## SEC24D, Protein transport protein Sec24D, Homo sapiens (entries 1 to 277 of 831)

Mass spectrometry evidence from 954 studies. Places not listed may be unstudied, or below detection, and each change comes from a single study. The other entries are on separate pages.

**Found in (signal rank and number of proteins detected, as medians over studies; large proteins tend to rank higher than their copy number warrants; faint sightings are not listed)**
- osteoblasts [no. 220 of 7100 (1 study)]
- HFFF2 cells [no. 300 of 6700 (1 study)]
- fibroblasts (Homo sapiens with Human betaherpesvirus 5) [no. 340 of 6900 (1 study)]
- MRC-5 cells (Homo sapiens with Simian adenovirus Y25 with Severe acute respiratory syndrome coronavirus 2) [no. 320 of 5900 (1 study)]
- lentoid bodies [no. 410 of 8700 (1 study)]
- placenta barrier model [no. 390 of 7000 (1 study)]
- HFFF-TERT fibroblasts (Homo sapiens with human cytomegalovirus) [no. 380 of 5800 (1 study)]
- HFFF-TERT fibroblasts (Homo sapiens with Human betaherpesvirus 5) [no. 430 of 7000 (2 studies, 200 to 670)]
- fibroblasts (Homo sapiens with Murine respirovirus) [no. 440 of 7300 (1 study)]
- HFFF-TERT fibroblasts [no. 490 of 6900 (2 studies, 460 to 510)]
- mesangial cells [no. 490 of 6800 (1 study)]
- HFFF2 cells (Homo sapiens with Human betaherpesvirus 5) [no. 490 of 6800 (1 study)]
- cancer-associated fibroblasts [no. 490 of 6700 (2 studies, 280 to 710)]
- iPSC-derived endothelial cells [no. 510 of 6700 (1 study)]
- HFFF-TERT fibroblasts (Homo sapiens with Vaccinia virus) [no. 530 of 6900 (2 studies, 520 to 540)]
- adipose-derived stem cells [no. 360 of 3100 (1 study)]
- jejunal enterocytes [no. 530 of 6200 (1 study)]
- kidney tubular epithelial cells [no. 640 of 9200 (1 study)]
- NCH82 cells [no. 360 of 2600 (1 study)]
- meibomian gland carcinoma cells [no. 440 of 3800 (1 study)]
- skeletal muscle myotubes [no. 420 of 3400 (2 studies, 240 to 610)]
- synovial fibroblasts [no. 630 of 6000 (1 study)]
- IMR-90 cells [no. 720 of 7500 (1 study)]
- cholangiocytes [no. 740 of 7500 (1 study)]
- BJ-5ta cells [no. 700 of 6400 (1 study)]
- fibroblasts [no. 660 of 5700 (6 studies, 200 to 2000)]
- fibroblasts (Homo sapiens with human cytomegalovirus) [no. 710 of 6600 (1 study)]
- coronary artery smooth muscle cells [no. 540 of 3700 (2 studies, 270 to 810)]
- myospheres [no. 440 of 2500 (1 study)]
- internal thoracic artery endothelial cells [no. 490 of 3000 (1 study)]
- mesenchymal stem cells [no. 620 of 4800 (4 studies, 490 to 1500)]
- dental pulp stem cells [no. 600 of 4400 (1 study)]
- endothelial cells [no. 600 of 4300 (1 study)]
- Mast97 cells [no. 880 of 8700 (1 study)]
- bone marrow-derived mesenchymal stromal cells [no. 240 of 650 (1 study)]
- renal proximal tubular epithelial cells (Homo sapiens with BK polyomavirus) [no. 830 of 7500 (1 study)]
- KGN cells [no. 620 of 4100 (3 studies, 440 to 840)]
- renal proximal tubular epithelial cells [no. 840 of 7500 (1 study)]
- KCNR cells [no. 920 of 8700 (1 study)]
- cardiac fibroblasts [no. 560 of 3200 (2 studies, 540 to 580)]
- olfactory neuroepithelial cells [no. 540 of 2900 (1 study)]
- pancreas [no. 600 of 3600 (6 studies, 520 to 2400)]
- bone marrow mesenchymal stromal cells [no. 700 of 4800 (2 studies, 540 to 850)]
- monocyte-derived mature dendritic cells (Homo sapiens with Human alphaherpesvirus 2) [no. 630 of 3900 (1 study)]
- HMC3 cells [no. 930 of 8200 (1 study)]
- aortic smooth muscle cells [no. 750 of 5300 (1 study)]
- MRC-5 cells [no. 620 of 3500 (3 studies, 360 to 840)]
- urothelial cells [no. 900 of 7500 (1 study)]
- bone marrow mesenchymal progenitor cells [no. 620 of 3500 (1 study)]
- THP-1 macrophages (Homo sapiens with Vaccinia virus) [no. 900 of 7200 (1 study)]
- urothelial cells (Homo sapiens with BK polyomavirus) [no. 930 of 7500 (1 study)]
- MAST109 cells [no. 1000 of 8700 (1 study)]
- jejunal mucosa [no. 890 of 6400 (1 study)]
- neuroblastoma cells [no. 690 of 3800 (1 study)]
- HFF-1 cells (Homo sapiens with Human betaherpesvirus 5) [no. 800 of 5100 (1 study)]
- dermal fibroblasts [no. 820 of 5300 (10 studies, middle half 540 to 960)]
- articular chondrocytes [no. 960 of 7200 (1 study)]
- skin fibroblasts [no. 730 of 4100 (9 studies, middle half 610 to 1000)]
- H4 cells [no. 820 of 5100 (1 study)]
- hepatic stellate cells [no. 940 of 6400 (1 study)]
- craniopharyngioma [no. 850 of 5300 (1 study)]
- TIG-3 cells [no. 970 of 6700 (1 study)]
- pancreatic islets [no. 810 of 4700 (3 studies, 780 to 1100)]
- HFF-1 cells [no. 820 of 4700 (4 studies, 550 to 1100)]
- SNU-C5 cells (Homo sapiens with Escherichia coli) [no. 1100 of 9100 (1 study)]
- ovarian clear cell carcinoma cells [no. 950 of 6100 (1 study)]
- Hs 578T cells [no. 920 of 5600 (2 studies, 700 to 1100)]
- HUVEC [no. 980 of 6300 (6 studies, 630 to 1200)]
- osteosarcoma cells [no. 1000 of 7100 (1 study)]
- mammary epithelial and breast cancer cell lines [no. 810 of 4300 (1 study)]
- pericytes [no. 1000 of 6500 (1 study)]
- SNU-C5 cells [no. 1100 of 8000 (1 study)]
- cartilage chondrocytes [no. 690 of 3100 (1 study)]
- coronary artery endothelial cells [no. 790 of 3900 (4 studies, 580 to 2000)]
- LM2 cells [no. 1100 of 7400 (1 study)]
- bone marrow stromal stem cells [no. 770 of 3700 (1 study)]
- iPSC-derived cardioids [no. 860 of 4600 (1 study)]
- hTERT-BJ-5ta fibroblasts [no. 620 of 2300 (1 study)]
- Tig120 fibroblasts [no. 770 of 3500 (1 study)]
- hTERT RPE-1 cells [no. 1100 of 7100 (3 studies, 890 to 1200)]
- NCI-H660 cells [no. 1300 of 9500 (1 study)]
- SW1990 cells [no. 1100 of 7000 (1 study)]
- blood outgrowth endothelial cells [no. 1200 of 8300 (1 study)]
- cardiac endothelial cells [no. 1200 of 8400 (1 study)]
- BJ fibroblasts [no. 670 of 2500 (1 study)]
- bone marrow mesenchymal stem cells [no. 850 of 4000 (3 studies, 240 to 1200)]
- LM3 cells [no. 980 of 5300 (1 study)]
- bone marrow stromal cells [no. 720 of 2800 (2 studies, 500 to 950)]
- midbrain organoids [no. 1100 of 6300 (1 study)]
- foreskin fibroblasts [no. 750 of 3000 (3 studies, 320 to 810)]
- Hs68 cells [no. 470 of 1200 (1 study)]
- liver endothelial cells [no. 1300 of 8400 (1 study)]
- umbilical vein endothelial cells [no. 1000 of 5400 (5 studies, 920 to 1800)]
- fibroblastic foci [no. 730 of 2700 (1 study)]
- HFF-1 cells (Homo sapiens with Monkeypox virus) [no. 780 of 3000 (1 study)]
- endothelial colony forming cells [no. 1300 of 8300 (1 study)]
- aortic endothelial cells [no. 1100 of 6100 (2 studies, 940 to 1300)]
- myoblasts [no. 730 of 2700 (2 studies, 660 to 800)]
- liver sinusoidal endothelial cells [no. 1200 of 6800 (1 study)]
- pancreatic tumor [no. 1000 of 5100 (4 studies, 620 to 1200)]
- lung microvascular endothelial cells [no. 960 of 4600 (1 study)]
- A-498 cells [no. 1000 of 5300 (2 studies, 790 to 1300)]
- pleura [no. 1100 of 5500 (1 study)]
- MDA-MB-231-LM2 cells [no. 1100 of 5600 (1 study)]
- ARPE-19 cells [no. 1200 of 6600 (2 studies, 990 to 1300)]
- synovial membrane [no. 1200 of 7000 (1 study)]
- liver spheroids [no. 890 of 3700 (2 studies, 890 to 900)]
- SCC13 cells [no. 970 of 4400 (1 study)]
- brain endothelial cells [no. 1400 of 8500 (1 study)]
- circulating osteoprogenitor cells [no. 800 of 2900 (1 study)]
- Hep3B2.1-7 cells [no. 1200 of 6600 (1 study)]
- cytotrophoblast progenitor cells [no. 810 of 2900 (1 study)]
- LS180 cells [no. 1600 of 11000 (1 study)]
- myoblasts (Homo sapiens with Zika virus) [no. 870 of 3300 (1 study)]
- iPSC-derived astrocytes (Homo sapiens with JC polyomavirus) [no. 1300 of 7600 (1 study)]
- lung endothelial cells [no. 1400 of 8500 (1 study)]
- 1BR3-hTERT cells [no. 1300 of 7400 (1 study)]
- PL-21 cells [no. 1200 of 5700 (1 study)]
- prostate tumor orthograft (Homo sapiens with Mus musculus) [no. 850 of 3000 (1 study)]
- SNU-387 cells [no. 1200 of 6300 (2 studies, 690 to 1800)]
- pancreatic neuroendocrine neoplasm [no. 1300 of 7000 (1 study)]
- nasal mucosa [no. 1000 of 4000 (1 study)]
- pancreatic stellate cells [no. 1000 of 4200 (1 study)]
- NLF cells [no. 950 of 3600 (1 study)]
- kidney endothelial cells [no. 1500 of 8500 (1 study)]
- monocyte-derived mature dendritic cells [no. 990 of 3900 (1 study)]
- endometrial stromal cells [no. 570 of 1300 (1 study)]
- MCF7-TR cells [no. 570 of 1300 (1 study)]
- ovarian tumor [no. 1400 of 7300 (3 studies, 1400 to 1800)]
- SK-MEL-28 cells [no. 1700 of 11000 (1 study)]
- Huh7 cells (Homo sapiens with MERS coronavirus) [no. 1300 of 6900 (1 study)]
- mature monocyte-derived dendritic cells [no. 1000 of 3800 (1 study)]
- pancreatic stroma [no. 730 of 2000 (1 study)]
- RPE1 cells [no. 1100 of 4600 (3 studies, 550 to 1300)]
- exocrine pancreas [no. 1200 of 5800 (2 studies, 920 to 1600)]
- U1 cells (Homo sapiens with Human immunodeficiency virus 1) [no. 1300 of 6400 (1 study)]
- N/TERT keratinocytes [no. 1100 of 4700 (1 study)]
- brain microvascular endothelial cells [no. 1200 of 4900 (5 studies, 970 to 1500)]
- SNU-423 cells [no. 1300 of 6600 (1 study)]
- 3D bone model [no. 960 of 3300 (1 study)]
- HCA2 fibroblasts [no. 740 of 2000 (1 study)]
- QH cells [no. 1000 of 3500 (1 study)]
- SUM159PT cells [no. 1300 of 5600 (5 studies, 470 to 2900)]
- NCI-H929 cells [no. 1600 of 8500 (1 study)]
- monocyte-derived mature dendritic cells (Homo sapiens with Human alphaherpesvirus 1) [no. 1100 of 3900 (1 study)]
- U-87 MG cells [no. 1200 of 5200 (4 studies, 400 to 1700)]
- low-density neutrophils [no. 980 of 3200 (1 study)]
- K029A cells [no. 1400 of 6300 (1 study)]
- embryoid bodies [no. 1500 of 7200 (1 study)]
- mature monocyte-derived dendritic cells (Homo sapiens with human herpesvirus 1) [no. 1100 of 3800 (1 study)]
- cultured breast cell line [no. 1500 of 6900 (1 study)]
- intestinal organoid monolayers (Homo sapiens with microbial community) [no. 1400 of 6300 (1 study)]
- primary hepatocytes [no. 1300 of 5400 (2 studies, 1200 to 1400)]
- Mono-Mac-6 cells [no. 1400 of 6000 (1 study)]
- pancreatic β-like cell spheroids [no. 860 of 2400 (1 study)]
- valve interstitial cells [no. 1600 of 7600 (1 study)]
- RD cells [no. 1600 of 7700 (2 studies, 1200 to 1900)]
- liver [no. 1200 of 4700 (21 studies, middle half 1100 to 1700)]
- giant cell tumor of bone cells [no. 1500 of 7000 (1 study)]
- skin-derived mast cells [no. 1200 of 4100 (1 study)]
- SK-N-BE(2) cells (Homo sapiens with Human alphaherpesvirus 3) [no. 1400 of 5600 (1 study)]
- dermal lymphatic endothelial cells [no. 1200 of 4600 (1 study)]
- THP-1 macrophages [no. 1300 of 4800 (8 studies, middle half 1100 to 2300)]
- pericytes (Homo sapiens with Human immunodeficiency virus 1 with Severe acute respiratory syndrome coronavirus 2) [no. 1500 of 6500 (1 study)]
- KURAMOCHI cells [no. 1300 of 5100 (1 study)]
- glioblastoma cells [no. 1500 of 6800 (4 studies, 530 to 2500)]
- iPSC-derived macrophages [no. 1300 of 5300 (3 studies, 1100 to 2600)]
- proximal tubular epithelial cells [no. 1500 of 6400 (1 study)]
- MOLM-13 cells [no. 1400 of 5800 (3 studies, 900 to 1600)]
- tumor [no. 1500 of 6200 (1 study)]
- lymphoma cell lines [no. 1800 of 9100 (1 study)]
- mature monocyte-derived dendritic cells (Homo sapiens with human herpesvirus 2) [no. 1200 of 3800 (1 study)]
- HCCLM3 cells [no. 1400 of 5800 (1 study)]
- Ramos cells [no. 1400 of 5500 (4 studies, 1100 to 2400)]
- OKF6/TERT1 cells [no. 1200 of 4100 (1 study)]
- WI-38 cells [no. 960 of 2500 (1 study)]
- ileum [no. 1100 of 3500 (1 study)]
- Huh7 cells [no. 1600 of 7000 (12 studies, middle half 920 to 3000)]
- NCI-H1568 cells [no. 1600 of 7200 (1 study)]
- TEX cells [no. 1600 of 6800 (1 study)]
- HPNE cells [no. 1400 of 4900 (1 study)]
- bone marrow plasma cells [no. 1400 of 4900 (2 studies, 580 to 2200)]
- Huh7 cells (Homo sapiens with SARS coronavirus) [no. 1600 of 6500 (1 study)]
- EA.hy926 cells [no. 1800 of 7900 (2 studies, 1600 to 1900)]
- HepAD38 cells [no. 1300 of 4400 (1 study)]
- exocrine pancreas parenchyma [no. 990 of 2500 (1 study)]
- iPSC-derived microglia [no. 1600 of 6700 (2 studies, 1500 to 1800)]
- U937 cells [no. 1500 of 5400 (6 studies, 1200 to 1800)]
- hepatocytes [no. 1200 of 3500 (7 studies, 870 to 1700)]
- 1321N1 cells [no. 2100 of 11000 (1 study)]
- AC16 cells (Homo sapiens with Severe acute respiratory syndrome coronavirus 2) [no. 1300 of 4400 (1 study)]
- temporal artery [no. 1300 of 4200 (1 study)]
- MO3.13 cells [no. 1100 of 3200 (1 study)]
- cultured adipocytes [no. 1600 of 6000 (1 study)]
- pancreatic tumor stroma [no. 890 of 1900 (1 study)]
- DKFZ-BT66 cells [no. 1500 of 5700 (1 study)]
- pericytes (Homo sapiens with Severe acute respiratory syndrome coronavirus 2) [no. 1600 of 6500 (1 study)]
- luminal progenitor cells [no. 1600 of 5800 (1 study)]
- head and neck squamous cell carcinoma tumor [no. 2000 of 9200 (1 study)]
- NCI-H292 cells [no. 1600 of 6000 (1 study)]
- WM239A cells [no. 1800 of 7200 (1 study)]
- OCI-AML3 cells [no. 1400 of 4300 (3 studies, 1300 to 2500)]
- MM6 cells [no. 1600 of 5900 (1 study)]
- SH-SY5Y cells [no. 1800 of 7500 (13 studies, middle half 1600 to 2200)]
- JJN-3 cells [no. 1900 of 8400 (1 study)]
- trophectoderm stem cells [no. 1200 of 3000 (1 study)]
- BT40 cells [no. 1400 of 4600 (1 study)]
- pancreatic duct-like organoids [no. 1500 of 5200 (2 studies, 1000 to 2000)]
- HepG2 cells [no. 1700 of 6200 (19 studies, middle half 1400 to 2000)]
- aortic valve [no. 1300 of 3800 (1 study)]
- H441 cells [no. 1900 of 7700 (2 studies, 1100 to 2600)]
- NB1 cells [no. 2000 of 8300 (2 studies, 1900 to 2000)]
- esophagus [no. 1600 of 5800 (3 studies, 1300 to 2100)]
- SK-N-BE(2) cells [no. 1700 of 6600 (2 studies, 1300 to 2200)]
- THP-1 cells (Homo sapiens with Semliki Forest virus) [no. 1500 of 4900 (1 study)]
- SK-OV-3 cells [no. 1500 of 4800 (3 studies, 1300 to 2100)]
- metastatic pancreatic ductal adenocarcinoma tumor [no. 1800 of 7000 (1 study)]
- hepatocyte spheroids [no. 1200 of 3200 (3 studies, 860 to 1300)]
- LP-1 cells [no. 1900 of 8100 (1 study)]
- HT-29 cells [no. 2000 of 8300 (4 studies, 1800 to 3400)]
- tear fluid [no. 1200 of 3200 (2 studies, 1100 to 1400)]
- cervical squamous cell carcinoma cells [no. 1800 of 6300 (1 study)]
- AC16 cells [no. 1800 of 6500 (2 studies, 1500 to 2000)]
- MM.1S cells [no. 1700 of 5600 (8 studies, middle half 1600 to 2000)]
- induced pluripotent stem cells [no. 1900 of 7700 (14 studies, middle half 1500 to 2500)]
- HL-60 cells [no. 1700 of 5500 (4 studies, 860 to 3900)]
- GP2d cells [no. 1800 of 6700 (1 study)]
- MCF7 and T47D cells [no. 1900 of 7400 (1 study)]
- OPM-2 cells [no. 2000 of 8100 (1 study)]
- pancreatic tumor epithelium [no. 1300 of 3200 (1 study)]
- NCI-H1650 cells [no. 1300 of 3300 (1 study)]
- anus [no. 1100 of 2600 (1 study)]
- HFF cells infected with parasites (Toxoplasma gondii with Homo sapiens) [no. 1400 of 4000 (1 study)]
- glioma stem cells [no. 1900 of 7000 (3 studies, 1600 to 2000)]
- NALM-6 cells [no. 2100 of 8100 (1 study)]
- colorectal tumor [no. 1600 of 5100 (4 studies, 1200 to 2400)]
- SGBS preadipocytes [no. 1200 of 2600 (1 study)]
- ovarian carcinoma [no. 1500 of 4400 (1 study)]
- adipocytes [no. 1300 of 3000 (1 study)]
- astrocytes (Homo sapiens with Severe acute respiratory syndrome coronavirus 2) [no. 1700 of 5600 (1 study)]
- DLD-1 cells [no. 1900 of 6600 (5 studies, 1400 to 4000)]
- SW1463 cells [no. 2200 of 8600 (1 study)]
- A673 cells [no. 1800 of 5900 (2 studies, 1400 to 2200)]
- MDA-MB-415 cells [no. 1500 of 4000 (1 study)]
- choroid plexus organoids [no. 1900 of 6300 (1 study)]
- 786-O cells [no. 1100 of 2200 (1 study)]
- MDA-MB-468 cells [no. 1900 of 6700 (3 studies, 1600 to 2400)]
- RERF-LC-KJ cells [no. 1400 of 3300 (1 study)]
- bronchial epithelial cells (Homo sapiens with Severe acute respiratory syndrome coronavirus 2) [no. 1700 of 5400 (1 study)]
- monocyte-derived macrophages [no. 1800 of 5700 (6 studies, 1100 to 3200)]
- HMy2.C1R cells [no. 2100 of 7700 (1 study)]
- iPS cells [no. 2000 of 7100 (2 studies, 1800 to 2300)]
- lung [no. 1700 of 5300 (6 studies, 1100 to 2400)]
- MFM223 and MDA-MB-231 cells [no. 2000 of 6900 (1 study)]
- T-ALL cells [no. 2100 of 7500 (1 study)]
- 2102Ep cells [no. 1400 of 3200 (1 study)]
- THP-1 cells [no. 1800 of 5500 (14 studies, middle half 1600 to 2400)]
- astrocytes [no. 1700 of 4800 (2 studies, 1500 to 1900)]
- H226 cells [no. 1400 of 3100 (1 study)]
- embryonic stem cells [no. 2100 of 7200 (5 studies, 1400 to 3800)]
- DAOY cells [no. 1900 of 5900 (2 studies, 1500 to 2300)]
- bronchial epithelial cells [no. 1800 of 5500 (1 study)]
- RKO cells [no. 2000 of 6500 (6 studies, 1500 to 2900)]
- MCF-7 cells [no. 2000 of 6400 (20 studies, middle half 1700 to 2300)]
- lung tumor [no. 1700 of 4700 (5 studies, 620 to 2000)]
- iPSC-derived myoblasts [no. 1900 of 5700 (1 study)]
- CHME3 cells [no. 1500 of 3800 (1 study)]
- Caki-2 cells [no. 1400 of 3300 (1 study)]
- ML-2 cells [no. 1900 of 5800 (1 study)]
- liver metastasis [no. 2100 of 7000 (1 study)]
- MDA-MB-231 cells [no. 1700 of 4700 (33 studies, middle half 1300 to 2100)]
- SaOS-2 cells [no. 2100 of 7000 (1 study)]
- UT-7 cells [no. 1900 of 5900 (1 study)]
- bronchial epithelial cells (Homo sapiens with Severe acute respiratory syndrome-related coronavirus) [no. 1800 of 5400 (1 study)]
- brown adipocytes [no. 1400 of 3100 (1 study)]
- BT-549 cells [no. 1900 of 5900 (4 studies, 1600 to 2200)]
- gastric cancer cell lines [no. 2200 of 7500 (1 study)]